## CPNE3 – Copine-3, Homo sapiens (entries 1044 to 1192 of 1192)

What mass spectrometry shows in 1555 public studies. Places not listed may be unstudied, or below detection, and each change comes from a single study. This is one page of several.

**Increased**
* CL1-5 cell line vs CL1-0 cell line, in membrane proteins from human lung adenocarcinoma cell lines: 5.9× (n=3)
* fibrotic uninvolved airways vs non-fibrotic control airways, in airway cells laser-microdissected from human lung tissue sections: 2× (n=6)
* fibrotic honeycomb airways vs non-fibrotic control airways, in airway cells laser-microdissected from human lung tissue sections: 1.9× (n=6)
* co-culture with neural progenitor cells vs spheroids alone, in human MCF-7 breast cancer cells FACS-sorted from 3D spheroids: 2.2× (n=4)
* tamoxifen-resistant (TAMR) vs parental, both serum-starved and unstimulated, in human MCF7 breast cancer cells: 3× (n=3)
* tamoxifen-resistant (TAMR) cells with 4-hydroxytamoxifen vs parental cells in normal medium, in human MCF7 breast cancer cells: 1.7× (n=3)
* neural progenitor cells vs pluripotent stem cells, in neural progenitor cells differentiated from human induced pluripotent stem cells vs human induced pluripotent stem cells: 2.4× (n=6)
* day 21 neural stem cells vs day 0 iPSCs, in 3D neural stem cell spheroids derived from human SBAD2 iPSCs by neural induction vs human SBAD2 induced pluripotent stem cells: 1.7× (n=5)
* wheldone (1 µM, 24 h) vs DMSO, in human OVCAR3 ovarian cancer cells: 1.8× (n=3)
* PC3 prostate cancer cells vs benign RWPE-1 cells, both in MEM, in human PC3 prostate cancer cells vs human RWPE-1 benign prostate epithelial cells: 2.6× (n=3)
* day 18 vs day 0 of neuronal induction, 3D culture, in human ReNcell neural stem cells differentiated into neurons: 1.3× (n=2)
* palbociclib alone (enlarged) vs palbociclib plus Torin1 for 6 days, in human RPE1 cells arrested in G1 with palbociclib: 1.5× (n=3)
* enlarged cells vs contact-inhibited cells, both in palbociclib for 6 days, in human RPE1 cells arrested in G1 with palbociclib: 1.5× (n=3)
* FT671 vs DMSO, undifferentiated, in human SH-SY5Y neuroblastoma cells: 1.5× (n=3)
* 2 days after wounding vs 1 day after wounding, in full-thickness skin biopsies from leg wounds of healthy older adults: 1.7× (n=14)
* abrocitinib 4 weeks vs before treatment, lesional skin, in skin tape strips from adults with moderate-to-severe atopic dermatitis, abrocitinib arm: 2.2× (n=11)
* periprosthetic joint infection vs non-infectious arthroplasty failure, in sonicate fluid from arthroplasty components removed at revision surgery from people: 3.9× (n=24)
* day 60 vs day 40, in intact dorsal forebrain-enriched telencephalic organoids grown from human H9 embryonic stem cells: 1.4× (n=3)
* early-onset Alzheimer's disease vs age-matched cognitively unimpaired younger controls, in post-mortem middle temporal lobe grey matter from human donors: 2.6× (n=11)
* late-onset Alzheimer's disease vs age-matched cognitively unimpaired older controls, in post-mortem middle temporal lobe grey matter from human donors: 1.9× (n=31)
* MVA infection (12 h) vs mock-infected (12 h), in PMA-differentiated human THP-1 macrophages: 1.5× (n=2)
* MVA infection with cytosine arabinoside (12 h) vs mock-infected (12 h), in PMA-differentiated human THP-1 macrophages: 1.5× (n=2)
* PMA-differentiated M0 macrophages vs undifferentiated THP-1 monocytes, in PMA-differentiated human THP-1 macrophages vs human THP-1 cells: 1.9× (n=3)
* U266 EVs vs MM.1s EVs, in extracellular vesicles from human U266 multiple myeloma cells vs extracellular vesicles from human MM.1s multiple myeloma cells: 4× (n=3)

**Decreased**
* osteogenic induction for 14 days vs growth medium (day 0), control shRNA cells, in human ASC/TERT1 adipose-derived mesenchymal stem cells carrying a control shRNA vector: 1.6× (n=3)
* neurons vs neural progenitor cells, in cortical neurons differentiated from human induced pluripotent stem cells vs neural progenitor cells differentiated from human induced pluripotent stem cells: 2× (n=6)
* FBL knockdown vs scrambled control, 96 h, in cultured human cells: 1.3× (n=3)
* 14 days of differentiation (PBS) vs undifferentiated, in human neural stem cells differentiated in culture for 14 days vs human neural stem cells in culture: 1.6× (n=3)
* active eosinophilic esophagitis vs controls without active disease, in esophageal biopsies from people: 1.5× (n=15)
* Barrett's esophagus vs normal esophagus, in esophageal biopsies from humans: 2.4× (n=5)
* MRPS27 knockout vs wild type, in human HEK293 cells: 1.8× (n=4)
* MRPS31 knockout vs wild type, in human HEK293 cells: 2.4× (n=4)
* HNF4A DNA-binding domain deletion vs wild type, at day 16, in immature hepatocytes (day 16 of differentiation) derived from human embryonic stem cells: 1.8× (n=4)
* miR-940 overexpression vs control pre-miR transfection, in human HT-1080 fibrosarcoma cells: 1.6× (n=4)
* 50 µM mitragynine (24 h) vs DMSO vehicle, in human HT-29 colorectal adenocarcinoma cells: 1.6× (n=5)
* day 7 vs day 0 of differentiation, in human imBMEP-A immortalized bone marrow erythroid progenitor cells: 5.6× (n=8)
* iPSC 201B7 vs parental dermal fibroblasts, in human induced pluripotent stem cells 201B7 vs human dermal fibroblasts HDF1388 in culture: 2.1× (n=3)
* day 11 of differentiation vs day 0 iPSCs, in human Ff-I01 iPSCs differentiated into hepatocyte-like cells in 2D culture: 1.5× (n=3)
* day 13 of differentiation vs day 0 iPSCs, in human Ff-I01 iPSCs differentiated into hepatocyte-like cells in 2D culture: 1.4× (n=3)
* day 17 of differentiation vs day 0 iPSCs, in human Ff-I01 iPSCs differentiated into hepatocyte-like cells in 2D culture: 3.4× (n=2)
* day 21 of differentiation vs day 0 iPSCs, in human Ff-I01 iPSCs differentiated into hepatocyte-like cells in 2D culture: 1.6× (n=3)
* differentiation day 4 (96 h) vs proliferating myoblasts (day -1), in immortalized human KM155C25 skeletal muscle satellite cells: 1.4× (n=3)
* apalutamide-resistant vs parental, in human LNCaP prostate cancer cells grown in 2D culture: 1.9× (n=3)
* apalutamide-resistant vs parental, in human LNCaP prostate cancer cells grown as 3D organoids in matrix: 1.9× (n=4)
* 10 nM R1881 vs ethanol vehicle, in human LNCaP cells grown in charcoal-stripped serum medium: 1.6× (n=3)
* day 15 of differentiation vs day 0, wild type, in human LUHMES cells differentiated towards neurons in culture: 1.5× (n=3)
* A-83-01 vs no inhibitor, both with TGFb, in human LX2 hepatic stellate cells: 2.8× (n=3)
* 25% cell-free amniotic fluid vs none, both with TGFb, in human LX2 hepatic stellate cells: 2.1× (n=3)
* palbociclib (7 days) vs DMSO, in serum-free culture medium of human MDA-MB-231 breast cancer cells: 1.7× (n=3)
* day 10 vs day 1 of differentiation, with IGF1, in primary human myotubes differentiated in culture from skeletal muscle myoblasts in serum-free medium: 1.7× (n=4)
* STAU1 knockdown vs control, in human RD embryonal rhabdomyosarcoma cells: 1.6× (n=3)
* 10 µM TCBPS vs DMSO (8 days), in in vitro differentiated human SGBS adipocytes: 1.6× (n=4)
* 500 nM decitabine vs untreated, in human SKOV3-IP1 ovarian cancer cells: 2.2× (n=3)
* primary ciliary dyskinesia vs cystic fibrosis before therapy, in sputum of adults and adolescents: 1.6× (n=29)
* recipients 4 weeks after transplantation vs donors before transplantation, in urine of people in living kidney transplantation: 1.6× (n=23)
* recipients 1 year after transplantation vs donors before transplantation, in urine of people in living kidney transplantation: 2× (n=4)
* TA shRNA knockdown vs no knockdown, both with doxycycline for 9 days, in human WaGa Merkel cell carcinoma cells: 1.6× (n=3)
* TA shRNA knockdown vs wild type (10 days), in human WaGa Merkel cell carcinoma cells: 2× (n=3)

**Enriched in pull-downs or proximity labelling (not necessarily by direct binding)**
* 3xFLAG-AMBRA1 pull-down vs 3xFLAG alone, both with pevonedistat, in anti-FLAG pull-downs from human BT-12 atypical teratoid rhabdoid tumor cells: quantified only in BT12 AMBRA1 inhibitor (n=5)
* nanoparticle set A enrichment vs no nanoparticles, in human cerebrospinal fluid peptides in the flow-through of mixed-mode anion exchange glycopeptide enrichment: quantified only in Nanoparticle A (n=2)
* APEX-KCNK3 pull-down vs YFP or empty-vector control, in streptavidin pull-downs of biotinylated proteins from human cells expressing APEX constructs: 3× (n=3)
* BirA-ADAR1 p110 EAA mutant vs BirA-GFP, untreated, in BioID proximity-labeling pull-downs from human Flp-In T-REx 293 cells: quantified only in p110 EAA untreated (n=3)
* RBM42-APEX2 pull-down vs parental control without APEX2, untreated, in streptavidin pull-downs of biotinylated nuclear proteins from human HCT116 cells: 8.6× (n=3)
* RBM42-APEX2 pull-down vs parental control without APEX2, both etoposide-treated, in streptavidin pull-downs of biotinylated nuclear proteins from human HCT116 cells: 14× (n=3)
* APEX2-CFTR WT pull-down vs non-transfected cells, in streptavidin pull-downs of biotinylated proteins from human HEK293 cells: 11× (n=3)
* 10 µM P2:9 probe vs DMSO without probe, in streptavidin pull-downs of probe-labeled proteins from HEK293 cell lysate: 7.3× (n=4, technical repeats)
* APEX-ABCC4 vs knockout cells without APEX construct, DMSO-treated, in streptavidin pull-downs of APEX-ABCC4 proximity labeling in ABCC4-knockout HEK293 cells: quantified only in ABCC4 DMSO (n=2)
* hydroxylamine-treated (S-palmitoylated protein enrichment) vs no hydroxylamine control, in acyl-biotin exchange streptavidin pull-downs from human HEK293 cells: 8.5× (n=4)
* anti-CCT3 IP vs mock IgG IP, cytoplasmic fraction, in pull-downs from the cytoplasmic fraction of DSP-crosslinked human HEK293-F cells: quantified only in cytoplasm CCT3 (n=4)
* TurboID-RNF10 (24 h) pull-down vs TurboID-eGFP (6 h induction) pull-down, in streptavidin pull-downs of biotinylated proteins from human HEK293 Flp-In cells expressing TurboID-RNF10 vs streptavidin pull-downs of biotinylated proteins from human HEK293 Flp-In cells expressing TurboID-eGFP: 2.7× (n=3)
* NDUFAB1-FLAG pull-down vs wild-type control pull-down, in anti-FLAG pull-downs from human HEK293T cells: 2.3× (n=3)
* ZBTB11-GFP pull-down vs GFP alone, in anti-GFP chromatin pull-downs from human HEK293T cells with doxycycline-induced GFP-tagged protein: quantified only in ZBTB11-GFP (n=2)
* ZBTB7A-GFP pull-down vs GFP alone, in anti-GFP chromatin pull-downs from human HEK293T cells with doxycycline-induced GFP-tagged protein: quantified only in ZBTB7A-GFP (n=2)
* FAM134C homodimer pull-down vs Venus fragments alone, in anti-GFP pull-downs from human HEK293T cells transiently expressing split-Venus fragments: 2× (n=3)
* FLAG-YARS1 pull-down vs FLAG tag alone, in anti-FLAG pull-downs from human HEK293T cells transfected with FLAG-tagged YARS1 vs anti-FLAG pull-downs from human HEK293T cells transfected with FLAG tag only: quantified only in FLAG-YARS1 (n=3)
* RPL19-9xFLAG pull-down vs parental HEK293T pull-down, in anti-FLAG pull-downs from human HEK293T cells: 2.1× (n=4)
* MCP-BEL1-VP16x2 pull-down vs unfused MCP pull-down, in anti-FLAG pull-downs from human HEK293T cells expressing dCas9 and a CXCR4-targeting gRNA: 300× (n=4)
* MCP-VP16x2-BEL1 pull-down vs unfused MCP pull-down, in anti-FLAG pull-downs from human HEK293T cells expressing dCas9 and a CXCR4-targeting gRNA: 220× (n=4)
* MCP-E1A-HSF1-MLLx3 pull-down vs unfused MCP pull-down, in anti-FLAG pull-downs from human HEK293T cells expressing dCas9 and a CXCR4-targeting gRNA: 55× (n=4)
* MCP-VIRF2-ICP4-11-MLLx3 pull-down vs unfused MCP pull-down, in anti-FLAG pull-downs from human HEK293T cells expressing dCas9 and a CXCR4-targeting gRNA: 180× (n=4)
* TLR7 probe vs IgG control, in streptavidin pull-downs of cell-surface proximity-labelled human MEL562 melanoma cells: 7.6× (n=3)
* MAP1B pull-down vs control pull-down, cytosolic fraction, in immunoprecipitates from cytosolic fractions of human neural stem cells: 230× (n=3)
* G3BP1-APEX vs NES-APEX pull-down, both with QUMA-1 and arsenate stress, in streptavidin pull-downs of APEX-biotinylated proteins from tetracycline-induced human U2OS cells under sodium arsenate stress: 2.3× (n=4)
* GFP-VPS4a pull-down vs GFP control pull-down, in anti-GFP pull-downs from human U2OS cells: quantified only in VPS4a bait (n=3)
* APEX2-ULK1-K46I vs APEX2 alone, both tethered to mitochondria, in APEX2 proximity-labelling streptavidin pull-downs from human U2OS Flp-In T-REx cells expressing mitochondria-anchored FRB-FIS1: 3.3× (n=3)

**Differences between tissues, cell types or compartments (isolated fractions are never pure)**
* embryonal carcinoma cells vs foreskin fibroblasts, in Homo sapiens: 2× lower (n=3)
* EV-rich SEC fraction vs bulk protein SEC fraction, in Homo sapiens ascites: 22× higher (n=12)
* density fraction 4 (endo-lysosomal-enriched EVs) vs fraction 1 (plasma membrane-enriched EVs), in extracellular vesicles isolated by density gradient from postmortem brain tissue of individuals with Alzheimer's disease: 1.5× lower (n=8)
* density fraction 8 vs fraction 1, in extracellular vesicles isolated by density gradient from postmortem brain tissue of individuals with Alzheimer's disease: 1.9× lower (n=5)
* P1 subpopulation vs unfractionated bulk sEVs, in Homo sapiens cardiac progenitor cells extracellular vesicles: 2.1× higher (n=4)
* P2 subpopulation vs unfractionated bulk sEVs, in Homo sapiens cardiac progenitor cells extracellular vesicles: 1.8× higher (n=4)
* P3 vs P2 subpopulation, in small extracellular vesicles from human cardiac progenitor cell cultures, SEC-separated: 3.4× lower (n=4)
* nucleus vs cytosol, resting cells, in Homo sapiens CD4+ T cells: 4.2× lower (n=3)
* membrane/organelle fraction vs cytosol, resting cells, in Homo sapiens CD4+ T cells: 3.3× lower (n=3)
* CD8+ T cells vs B cells, in Homo sapiens: 1.7× higher (n=4)
* cortical plate vs ventricular zone, in microdissected layers of human developing neocortex: 3.1× lower (n=4, technical repeats)
* nucleus vs cytoplasm in mock-infected cells, in Homo sapiens cultured cells: 22× higher (n=4)
* cultured fibroblasts vs cultured keratinocytes, in Homo sapiens: 1.9× lower (n=5)
* exomeres vs extracellular vesicle pellet, 2D culture, in conditioned medium of human DiFi colorectal cancer cells: quantified only in EV pellet 2D (n=3)
* supermeres vs extracellular vesicle pellet, 2D culture, in conditioned medium of human DiFi colorectal cancer cells: 13× lower (n=3)
* non-vesicular fraction vs small EVs, in conditioned medium of human DiFi colorectal cancer cells grown in a 3D hollow-fiber bioreactor: 2.6× lower (n=4)
* embryonic stem cells vs foreskin fibroblasts, in Homo sapiens: 2.4× lower (n=3)
* fibroblasts vs iPSCs, in Homo sapiens: 1.9× higher (n=3)
* foreskin fibroblasts vs H9 embryonic stem cells, in Homo sapiens: 1.5× higher (n=3)
* foreskin fibroblasts vs HS980 embryonic stem cells, in Homo sapiens: 1.3× higher (n=3)
* nuclear vs cytoplasmic fraction, mock-infected, in Homo sapiens foreskin fibroblasts: 6.2× lower (n=3)
* plasma membrane vs crude membrane in HBMEC/ciB cells, in Homo sapiens HBMEC/ciB cells: 1.7× higher (n=3)
* HBMEC/ciB vs hCMEC/D3 plasma membrane, in Homo sapiens plasma membrane: 2× higher (n=3)
* plasma membrane vs crude membrane in hCMEC/D3 cells, in Homo sapiens hCMEC/D3 cells: 1.7× higher (n=3)
* immortalized HCMEC/D3 cells vs primary HBMVEC, in Homo sapiens: 1.5× higher (n=3)
* nuclear fraction vs cytoplasmic fraction, in Homo sapiens HEK293F cells: 3× lower (n=4)
* hepatic stellate cells vs hepatocytes, in Homo sapiens: 2.1× lower (n=3)
* Huh-7 Lunet hepatoma cells vs HEK293 cells, in Homo sapiens: 2.2× lower (n=4)
* HUVECs vs iPSCs, in Homo sapiens: 2× higher (n=3)
* hiPS cells vs HEK293 cells, both carrying inducible KRAB-dCas9, in Homo sapiens: 1.7× lower (n=3)
* 30,000 g pellet vs 10,000 g pellet, in extracellular vesicles from conditioned medium of human Jurkat cells: 3.1× higher (n=3)
* 100,000 g pellet vs 10,000 g pellet, in extracellular vesicles from conditioned medium of human Jurkat cells: 6.7× higher (n=3)
* KURAMOCHI vs NIHOVCAR3 cells, in Homo sapiens: 1.6× higher (n=6)
* KURAMOCHI vs CAOV3 cells, in Homo sapiens: 2.7× higher (n=6)
* liver sinusoidal endothelial cells vs hepatocytes, in Homo sapiens: 1.7× lower (n=3)
* blood vessels vs alveoli, in laser-microdissected formalin-fixed paraffin-embedded lung sections from people with idiopathic pulmonary fibrosis: 1.8× higher (n=3)
* monocytes vs CD8+ T cells, in Homo sapiens: 1.5× lower (n=4)
* extracellular vesicle fraction vs soluble factor fraction, in serum-free conditioned medium of human MRC5 lung fibroblasts: 51× higher (n=5)
* nucleus vs whole cell input, in human neural stem cells: 2.5× lower (n=4)
* nucleus vs cytosol, in human neural stem cells: 2.6× lower (n=4)
* hSYN1::dTomato+ neurons vs SOX2::EGFP+ progenitors at day 40, in Homo sapiens: 1.4× lower (n=3)
* hSYN1::dTomato+ neurons vs SOX2::EGFP+ progenitors at day 60, in Homo sapiens: 1.8× lower (n=3)
* hSYN1::dTomato+ neurons vs SOX2::EGFP+ progenitors at day 90, in Homo sapiens: 1.3× lower (n=3)
* PC3 vs 22RV1 cells, both vehicle controls in full medium, in Homo sapiens: 3.4× higher (n=2)
* RKO cells vs iPSCs, in Homo sapiens: 3.9× higher (n=3)
* SCC-25 cells vs HSC-6 cells, in Homo sapiens: 4× lower (n=3)
* small extracellular vesicles vs cell lysate, in human SW480 colorectal cancer cells: 2.2× higher (n=3)
* large extracellular vesicles vs cell lysate, in human SW480 colorectal cancer cells: 2.1× higher (n=3)
* small extracellular vesicles vs cell lysate, in human SW620 colorectal cancer cells: 2.9× higher (n=3)
* large extracellular vesicles vs cell lysate, in human SW620 colorectal cancer cells: 3.3× higher (n=3)
* small membrane-bound remnants vs cell lysate, in human SW620 colorectal cancer cells: 2.3× higher (n=3)
* extracellular vesicles vs whole cell lysate, in Homo sapiens trophectoderm stem cells: 3.1× higher (n=6)

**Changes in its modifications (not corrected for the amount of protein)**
* K158 ubiquitination (diGly remnant on lysine) (O75131): CCNF knockout vs wild type, in human SH-SY5Y cells: 1.5× lower (n=4)
* K184 acetylation (O75131): HDAC3 knockout with catalytically inactive HDAC3 vs wild type, in human HAP1 cells: 1.4× lower (n=3)
* K262 ubiquitylation (GlyGly on lysine) (O75131): atrial fibrillation vs sinus rhythm, in left atrial appendage tissue of patients undergoing cardiac valve surgery: 1.6× lower (n=3)
* S14 phosphorylation (O75131): 10% serum (10 min) vs untreated, in human cardiac myocytes (HCM) in culture: 1.6× lower (n=4)
* S240 phosphorylation (O75131): 10% serum (10 min) vs untreated, in human DLD-1 cells: 62× lower (n=4)
* S242 phosphorylation (O75131): 10% serum (10 min) vs untreated, in human ML-1 cells: 250× higher (n=4)
* S242 phosphorylation (O75131): DYRK1B-SFB overexpression (doxycycline, 36 h) vs DYRK1B control line, in human RPE1 epithelial cells: 8.2× higher (n=2)
* S243 phosphorylation (O75131): 10% serum (10 min) vs untreated, in human cardiac myocytes (HCM) in culture: 4.3× lower (n=4)
* S243 phosphorylation (O75131): 10% serum (10 min) vs untreated, in human ML-1 cells: 1.9× lower (n=4)
* S243 phosphorylation (O75131): DYRK1B-SFB overexpression (doxycycline, 36 h) vs DYRK1B control line, in human RPE1 epithelial cells: 6.7× higher (n=2)
* S476 phosphorylation (O75131): 10% serum (10 min) vs untreated, in human DLD-1 cells: 94× higher (n=4)
* Y392 tyrosine phosphorylation (O75131): CSK inhibitor (120 min) vs DMSO, in human TMD8 B-cell lymphoma cells: 1.8× lower (n=3)